**CHKB Ethanolamine kinase, Bos taurus**

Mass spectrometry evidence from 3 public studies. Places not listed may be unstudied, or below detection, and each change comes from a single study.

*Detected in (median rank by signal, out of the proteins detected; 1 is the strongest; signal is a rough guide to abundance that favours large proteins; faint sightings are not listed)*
- submandibular gland; rank 1400 of 3100 (1 study)
- kidney; rank 2700 of 5200 (1 study)
- arcuate nucleus; rank 2600 of 4300 (1 study)